## TMEM59L (Transmembrane protein 59-like) in Homo sapiens [Q9UK28]

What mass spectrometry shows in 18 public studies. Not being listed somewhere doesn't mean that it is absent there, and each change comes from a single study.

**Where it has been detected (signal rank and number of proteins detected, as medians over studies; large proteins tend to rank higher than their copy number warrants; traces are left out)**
iPSC-derived dopaminergic neurons | rank 1400 of 8800 (1 study)
cerebrospinal fluid | rank 740 of 1300 (3 studies, 670 to 1000)
COR-L24 cells | rank 2800 of 8500 (1 study)
dentate gyrus | rank 2900 of 4900 (1 study)
iPSC-derived midbrain dopaminergic neurons | rank 3900 of 6800 (2 studies, 3500 to 4300)

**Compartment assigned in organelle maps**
endoplasmic reticulum (UniProt gives Golgi) | iNeurons

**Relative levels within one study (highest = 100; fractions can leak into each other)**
COR-L24 cells 100, KYSE-270 cells 2, TT cells 1

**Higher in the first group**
cortical organoids (IDMA medium) vs undifferentiated iPSCs — 10-week cortical organoids differentiated from human induced pluripotent stem cells vs human induced pluripotent stem cells (UCLiOO017-A-1 line) — quantified only in IDMA organoid (n=3)
MG132 vs DMSO in complete medium — human HEK293T cells — quantified only in MG132 complete (n=4)
MG132 vs DMSO in cysteine-free medium — human HEK293T cells — quantified only in MG132 cys-free (n=4)
Ngn2-induced neurons (18 days) vs hiPSCs — human hiPSC-derived Ngn2-induced neurons vs human hiPSCs — 2x (n=2)
day 7 of neuronal induction vs undifferentiated iPSCs — human iPSC-derived cells carrying doxycycline-inducible NGN2, cultured feeder-free — 2.1x (n=3)
day 14 of neuronal induction vs undifferentiated iPSCs — human iPSC-derived cells carrying doxycycline-inducible NGN2, cultured feeder-free — 2.4x (n=3)
day 7 of neuronal differentiation vs undifferentiated iPSCs — human KOLF2.1J iPSCs differentiated into neurons in culture — 1.5x (n=5)
day 10 of neuronal differentiation vs undifferentiated iPSCs — human KOLF2.1J iPSCs differentiated into neurons in culture — 2.5x (n=5)
day 14 of neuronal differentiation vs undifferentiated iPSCs — human KOLF2.1J iPSCs differentiated into neurons in culture — 2.4x (n=5)
day 21 of neuronal differentiation vs undifferentiated iPSCs — human KOLF2.1J iPSCs differentiated into neurons in culture — 2.3x (n=5)
day 28 of neuronal differentiation vs undifferentiated iPSCs — human KOLF2.1J iPSCs differentiated into neurons in culture — 3.5x (n=5)
differentiation for 10 days vs undifferentiated, wild type — human SH-SY5Y neuroblastoma cells — quantified only in WT differentiated 10 (n=3)

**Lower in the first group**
nsp15 H235A EndoU mutant vs wild-type SARS-CoV-2 (72 h) — human stem cell-derived lung alveolar type II epithelial cells — 1.9x (n=3)
day 1 vs day 0 of neuronal differentiation — H9 human embryonic stem cells differentiating into induced neurons by NGN2 induction — 2.3x (n=2)
day 2 vs day 0 of neuronal differentiation — H9 human embryonic stem cells differentiating into induced neurons by NGN2 induction — 3.5x (n=2)
day 4 vs day 0 of neuronal differentiation — H9 human embryonic stem cells differentiating into induced neurons by NGN2 induction — 4.5x (n=2)
day 6 vs day 0 of neuronal differentiation — H9 human embryonic stem cells differentiating into induced neurons by NGN2 induction — 3.5x (n=2); this study has 2 more such comparisons
HSV-1 (MOI 0.1, 5 days) vs mock infection — human iPSC-derived (KOLF2.1J) neurons differentiated for 21 days — 2.5x (n=3)
HSV-1 (MOI 1, 5 days) vs mock infection — human iPSC-derived (KOLF2.1J) neurons differentiated for 21 days — 2.5x (n=3)